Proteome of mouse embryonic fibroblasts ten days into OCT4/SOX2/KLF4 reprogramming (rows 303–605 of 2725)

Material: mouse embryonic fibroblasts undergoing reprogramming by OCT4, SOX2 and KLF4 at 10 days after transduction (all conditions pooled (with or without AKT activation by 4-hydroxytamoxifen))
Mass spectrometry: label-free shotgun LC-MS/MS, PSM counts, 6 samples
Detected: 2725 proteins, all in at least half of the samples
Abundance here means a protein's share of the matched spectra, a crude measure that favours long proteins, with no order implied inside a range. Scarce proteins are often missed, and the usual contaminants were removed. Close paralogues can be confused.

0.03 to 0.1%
Acetoacetyl-CoA synthetase (Aacs); Alanine--tRNA ligase, cytoplasmic (Aars1); Long-chain specific acyl-CoA dehydrogenase, mitochondrial (Acadl); Very long-chain specific acyl-CoA dehydrogenase, mitochondrial (Acadvl); Acetyl-CoA acetyltransferase, mitochondrial (Acat1); Acyl-coenzyme A thioesterase 9, mitochondrial (Acot9); Alpha-centractin (Actr1a); Actin-related protein 2 (Actr2); Alcohol dehydrogenase class-3 (Adh5); All-trans-retinol dehydrogenase [NAD(+)] ADH7 (Adh7); GTP:AMP phosphotransferase AK3, mitochondrial (Ak3); Aldo-keto reductase family 1 member A1 (Akr1a1); Aldo-keto reductase family 1 member C18 (Akr1c18); Aldehyde dehydrogenase family 3 member A2 (Aldh3a2); Acidic leucine-rich nuclear phosphoprotein 32 family member A (Anp32a); Acidic leucine-rich nuclear phosphoprotein 32 family member B (Anp32b); Annexin A4 (Anxa4); AP-2 complex subunit mu (Ap2m1); DNA repair nuclease/redox regulator APEX1 (Apex1); Arf-GAP with Rho-GAP domain, ANK repeat and PH domain-containing protein 1 (Arap1); ADP-ribosylation factor 4 (Arf4).
Rho GTPase-activating protein 1 (Arhgap1); Rho GDP-dissociation inhibitor 1 (Arhgdia); Actin-related protein 2/3 complex subunit 1B (Arpc1b); Acid ceramidase (Asah1); Atlastin-3 (Atl3); Sodium/potassium-transporting ATPase subunit alpha-2 (Atp1a2); Sarcoplasmic/endoplasmic reticulum calcium ATPase 3 (Atp2a3); Plasma membrane calcium-transporting ATPase 1 (Atp2b1); ATP synthase F(1) complex subunit gamma, mitochondrial (Atp5f1c); ATP synthase peripheral stalk subunit OSCP, mitochondrial (Atp5po); V-type proton ATPase subunit B, brain isoform (Atp6v1b2); Ataxin-10 (Atxn10); Advillin (Avil); BAG family molecular chaperone regulator 3 (Bag3); eIF5-mimic protein 2 (Bzw1); Calmodulin-2 (Calm2); Calcium/calmodulin-dependent protein kinase type II subunit delta (Camk2d); Calpain small subunit 1 (Capns1); F-actin-capping protein subunit alpha-2 (Capza2); F-actin-capping protein subunit beta (Capzb); Catalase (Cat).
Caveolae-associated protein 1 (Cavin1); Cell division control protein 42 homolog (Cdc42); Cofilin-2 (Cfl2); Chromodomain-helicase-DNA-binding protein 4 (Chd4); UMP-CMP kinase (Cmpk1); Cytosolic non-specific dipeptidase (Cndp2); Calponin-2 (Cnn2); Calponin-3 (Cnn3); COP9 signalosome complex subunit 4 (Cops4); Coronin-1C (Coro1c); Copine-3 (Cpne3); Cellular retinoic acid-binding protein 1 (Crabp1); Quinone oxidoreductase (Cryz); Cysteine and glycine-rich protein 1 (Csrp1); Catenin delta-1 (Ctnnd1); Cathepsin B (Ctsb); Src substrate cortactin (Cttn); Cytoplasmic FMR1-interacting protein 1 (Cyfip1); Dynactin subunit 1 (Dctn1); Dynactin subunit 2 (Dctn2); N(G),N(G)-dimethylarginine dimethylaminohydrolase 1 (Ddah1).
Dolichyl-diphosphooligosaccharide--protein glycosyltransferase 48 kDa subunit (Ddost); Dihydrolipoyl dehydrogenase, mitochondrial (Dld); Dynamin-1-like protein (Dnm1l); Dynamin-2 (Dnm2); Cytoplasmic dynein 1 light intermediate chain 1 (Dync1li1); Elongation factor 1-beta (Eef1b); Elongation factor 1-delta (Eef1d); 116 kDa U5 small nuclear ribonucleoprotein component (Eftud2); Eukaryotic translation initiation factor 2 subunit 1 (Eif2s1); Eukaryotic translation initiation factor 2 subunit 2 (Eif2s2); Eukaryotic translation initiation factor 2 subunit 3, Y-linked (Eif2s3y); Eukaryotic translation initiation factor 3 subunit B (Eif3b); Eukaryotic translation initiation factor 3 subunit C (Eif3c); Eukaryotic translation initiation factor 3 subunit E (Eif3e); Eukaryotic translation initiation factor 3 subunit F (Eif3f); Eukaryotic translation initiation factor 3 subunit L (Eif3l); Eukaryotic initiation factor 4A-III (Eif4a3); Band 4.1-like protein 3 (Epb41l3); ERO1-like protein alpha (Ero1a); Endoplasmic reticulum resident protein 44 (Erp44); Eukaryotic peptide chain release factor subunit 1 (Etf1).
Electron transfer flavoprotein subunit beta (Etfb); Fatty acid-binding protein 5 (Fabp5); Fermitin family homolog 2 (Fermt2); Fumarate hydratase, mitochondrial (Fh); Peptidyl-prolyl cis-trans isomerase FKBP4 (Fkbp4); Peptidyl-prolyl cis-trans isomerase FKBP9 (Fkbp9); Ras GTPase-activating protein-binding protein 1 (G3bp1); Lysosomal alpha-glucosidase (Gaa); Guanine deaminase (Gda); Glyoxalase domain-containing protein 4 (Glod4); Glutaredoxin-3 (Glrx3); Guanine nucleotide-binding protein G(q) subunit alpha (Gnaq); Guanine nucleotide-binding protein G(s) subunit alpha isoforms short (Gnas); Guanine nucleotide-binding protein G(I)/G(S)/G(T) subunit beta-2 (Gnb2); Aspartate aminotransferase, mitochondrial (Got2); Glycerol-3-phosphate dehydrogenase, mitochondrial (Gpd2); COP9 signalosome complex subunit 1 (Gps1); Eukaryotic peptide chain release factor GTP-binding subunit ERF3A (Gspt1); Glutathione S-transferase A4 (Gsta4); Glutathione S-transferase Mu 1 (Gstm1); Glutathione S-transferase Mu 2 (Gstm2).
Histone H1.2 (H1-2); Histone H2A type 1-H (H2ac12); Histone H2A.Z (H2az1); Histone H3.3C (H3-5); Trifunctional enzyme subunit beta, mitochondrial (Hadhb); Histidine--tRNA ligase, cytoplasmic (Hars1); Huntingtin-interacting protein 1 (Hip1); Hexokinase-2 (Hk2); High mobility group protein B2 (Hmgb2); Heterogeneous nuclear ribonucleoprotein A0 (Hnrnpa0); Heterogeneous nuclear ribonucleoprotein A/B (Hnrnpab); Heterogeneous nuclear ribonucleoproteins C1/C2 (Hnrnpc); Heterogeneous nuclear ribonucleoprotein D0 (Hnrnpd); Heterogeneous nuclear ribonucleoprotein U-like protein 2 (Hnrnpul2); Very-long-chain 3-oxoacyl-CoA reductase (Hsd17b12); Heat shock 70 kDa protein 1A (Hspa1a); Heat shock protein beta-1 (Hspb1); 10 kDa heat shock protein, mitochondrial (Hspe1); Heat shock protein 105 kDa (Hsph1); Isocitrate dehydrogenase [NAD] subunit alpha, mitochondrial (Idh3a); Interleukin enhancer-binding factor 3 (Ilf3).
Scaffold protein ILK (Ilk); MICOS complex subunit Mic60 (Immt); Importin-7 (Ipo7); Importin-9 (Ipo9); Integrin beta-4 (Itgb4); Inositol 1,4,5-trisphosphate-gated calcium channel ITPR3 (Itpr3); Lysine--tRNA ligase (Kars1); Far upstream element-binding protein 2 (Khsrp); Kinectin (Ktn1); LIM and SH3 domain protein 1 (Lasp1); Plastin-2 (Lcp1); LIM domain and actin-binding protein 1 (Lima1); Vesicular integral-membrane protein VIP36 (Lman2); Lipoma-preferred partner homolog (Lpp); Alpha-2-macroglobulin receptor-associated protein (Lrpap1); Leucine-rich PPR motif-containing protein, mitochondrial (Lrpprc); Leukotriene A-4 hydrolase (Lta4h); Core histone macro-H2A.1 (Macroh2a1); Amine oxidase [flavin-containing] A (Maoa); Microtubule-associated protein 1B (Map1b); Mitogen-activated protein kinase 1 (Mapk1).
Myristoylated alanine-rich C-kinase substrate (Marcks); Methionine--tRNA ligase, cytoplasmic (Mars1); Malate dehydrogenase, cytoplasmic (Mdh1); Malectin (Mlec); C-1-tetrahydrofolate synthase, cytoplasmic (Mthfd1); Monofunctional C1-tetrahydrofolate synthase, mitochondrial (Mthfd1l); Myb-binding protein 1A (Mybbp1a); Myosin regulatory light chain 12B (Myl12b); Myosin light polypeptide 6 (Myl6); Myosin regulatory light polypeptide 9 (Myl9); Asparagine--tRNA ligase, cytoplasmic (Nars1); Nck-associated protein 1 (Nckap1); NADH-ubiquinone oxidoreductase 75 kDa subunit, mitochondrial (Ndufs1); Nestin (Nes); Nucleoside diphosphate kinase A (Nme1); Non-POU domain-containing octamer-binding protein (Nono); Nucleolar protein 56 (Nop56); NPC intracellular cholesterol transporter 2 (Npc2); Nucleophosmin (Npm1); NAD(P)H dehydrogenase [quinone] 1 (Nqo1); Vesicle-fusing ATPase (Nsf).
Nuclear mitotic apparatus protein 1 (Numa1); Ornithine aminotransferase, mitochondrial (Oat); Obg-like ATPase 1 (Ola1); Ubiquitin thioesterase OTUB1 (Otub1); Platelet-activating factor acetylhydrolase IB subunit beta (Pafah1b1); Bifunctional 3'-phosphoadenosine 5'-phosphosulfate synthase 1 (Papss1); Phosphoenolpyruvate carboxykinase [GTP], mitochondrial (Pck2); Pyruvate dehydrogenase E1 component subunit alpha, somatic form, mitochondrial (Pdha1); Pyruvate dehydrogenase E1 component subunit beta, mitochondrial (Pdhb); PDZ and LIM domain protein 5 (Pdlim5); Phosphatidylethanolamine-binding protein 1 (Pebp1); ATP-dependent 6-phosphofructokinase, liver type (Pfkl); ATP-dependent 6-phosphofructokinase, platelet type (Pfkp); 6-phosphogluconolactonase (Pgls); Phosphoglucomutase-1 (Pgm1); Prohibitin 1 (Phb1); Prohibitin-2 (Phb2); Presequence protease, mitochondrial (Pitrm1); Perilipin-3 (Plin3); Procollagen-lysine,2-oxoglutarate 5-dioxygenase 1 (Plod1); NADPH--cytochrome P450 reductase (Por).
Peptidyl-prolyl cis-trans isomerase C (Ppic); Serine/threonine-protein phosphatase PP1-beta catalytic subunit (Ppp1cb); Serine/threonine-protein phosphatase PP1-gamma catalytic subunit (Ppp1cc); Peroxiredoxin-4 (Prdx4); Peroxiredoxin-5, mitochondrial (Prdx5); Peroxiredoxin-6 (Prdx6); cAMP-dependent protein kinase type I-alpha regulatory subunit (Prkar1a); Glucosidase 2 subunit beta (Prkcsh); Phosphoserine aminotransferase (Psat1); PC4 and SFRS1-interacting protein (Psip1); 26S proteasome regulatory subunit 4 (Psmc1); 26S proteasome regulatory subunit 6A (Psmc3); 26S proteasome regulatory subunit 6B (Psmc4); 26S proteasome regulatory subunit 10B (Psmc6); 26S proteasome non-ATPase regulatory subunit 12 (Psmd12); 26S proteasome non-ATPase regulatory subunit 13 (Psmd13); 26S proteasome non-ATPase regulatory subunit 6 (Psmd6); 26S proteasome non-ATPase regulatory subunit 7 (Psmd7); Proteasome activator complex subunit 1 (Psme1); Pyrroline-5-carboxylate reductase 2 (Pycr2); Glycogen phosphorylase, brain form (Pygb).
Glutamine--tRNA ligase (Qars1); Ras-related protein Rab-10 (Rab10); Ras-related protein Rab-11B (Rab11b); Ras-related protein Rab-14 (Rab14); Ras-related protein Rab-1A (Rab1a); Ras-related protein Rab-1B (Rab1b); Ras-related protein Rab-2A (Rab2a); Ras-related protein Rab-7a (Rab7a); Ras-related C3 botulinum toxin substrate 1 (Rac1); GTP-binding nuclear protein Ran (Ran); Ras-related protein Rap-1b (Rap1b); Retinol-binding protein 1 (Rbp1); Protein RCC2 (Rcc2); Transforming protein RhoA (Rhoa); Rho-related GTP-binding protein RhoC (Rhoc); Large ribosomal subunit protein uL16 (Rpl10); Large ribosomal subunit protein uL11 (Rpl12); Large ribosomal subunit protein eL13 (Rpl13); Large ribosomal subunit protein uL13 (Rpl13a); Large ribosomal subunit protein uL22 (Rpl17); Large ribosomal subunit protein uL14 (Rpl23).
Large ribosomal subunit protein eL27 (Rpl27); Large ribosomal subunit protein eL30 (Rpl30); Large ribosomal subunit protein uL2 (Rpl8); Large ribosomal subunit protein uL6 (Rpl9); Large ribosomal subunit protein P2 (Rplp2); Small ribosomal subunit protein eS10 (Rps10); Small ribosomal subunit protein eS12 (Rps12); Small ribosomal subunit protein uS15 (Rps13); Small ribosomal subunit protein uS8 (Rps15a); Small ribosomal subunit protein uS9 (Rps16); Small ribosomal subunit protein uS13 (Rps18); Small ribosomal subunit protein eS19 (Rps19); Ubiquitin-ribosomal protein eS31 fusion protein (Rps27a); Small ribosomal subunit protein eS6 (Rps6); Small ribosomal subunit protein eS7 (Rps7); Small ribosomal subunit protein eS8 (Rps8); Small ribosomal subunit protein uS4 (Rps9); Ribonucleoside-diphosphate reductase large subunit (Rrm1); RNA-splicing ligase RtcB homolog (Rtcb); RuvB-like 1 (Ruvbl1); Protein S100-A11 (S100a11).
Deoxynucleoside triphosphate triphosphohydrolase SAMHD1 (Samhd1); Serine--tRNA ligase, cytoplasmic (Sars1); Secernin-1 (Scrn1); Protein transport protein Sec23A (Sec23a); Septin-9 (Septin9); SERPINE1 mRNA-binding protein 1 (Serbp1); Serpin B6 (Serpinb6); Protein SET (Set); Splicing factor 3B subunit 1 (Sf3b1); Splicing factor 3B subunit 3 (Sf3b3); Sideroflexin-3 (Sfxn3); Serine hydroxymethyltransferase, mitochondrial (Shmt2); Mitochondrial adenyl nucleotide antiporter SLC25A24 (Slc25a24); Solute carrier family 25 member 3 (Slc25a3); U5 small nuclear ribonucleoprotein 200 kDa helicase (Snrnp200); Sorting nexin-2 (Snx2); Superoxide dismutase [Cu-Zn] (Sod1); Serine/arginine-rich splicing factor 1 (Srsf1); Hsc70-interacting protein (St13); Signal transducer and activator of transcription 1 (Stat1); Signal transducer and activator of transcription 3 (Stat3).
Dolichyl-diphosphooligosaccharide--protein glycosyltransferase subunit STT3A (Stt3a); Transgelin (Tagln); Transaldolase (Taldo1); TAR DNA-binding protein 43 (Tardbp); Threonine--tRNA ligase 1, cytoplasmic (Tars1); TRPM8 channel-associated factor 2 (Tcaf2); Thimet oligopeptidase (Thop1); Talin-2 (Tln2); Transmembrane protein 43 (Tmem43); 182 kDa tankyrase-1-binding protein (Tnks1bp1); Transportin-1 (Tnpo1); DNA topoisomerase 2-beta (Top2b); Tripeptidyl-peptidase 2 (Tpp2); Elongation factor Tu, mitochondrial (Tufm); Thioredoxin reductase 1, cytoplasmic (Txnrd1); Ubiquitin-like modifier-activating enzyme 1 Y (Uba1y); SUMO-activating enzyme subunit 2 (Uba2); E3 ubiquitin-protein ligase UBR4 (Ubr4); UTP--glucose-1-phosphate uridylyltransferase (Ugp2); Regulator of nonsense transcripts 1 (Upf1); Uridine phosphorylase 1 (Upp1).
Cytochrome b-c1 complex subunit 2, mitochondrial (Uqcrc2); Ubiquitin carboxyl-terminal hydrolase 5 (Usp5); Vesicle-associated membrane protein-associated protein A (Vapa); Non-selective voltage-gated ion channel VDAC2 (Vdac2); Tryptophan--tRNA ligase, cytoplasmic (Wars1); 14-3-3 protein beta/alpha (Ywhab); 14-3-3 protein gamma (Ywhag); 14-3-3 protein eta (Ywhah); Zyxin (Zyx).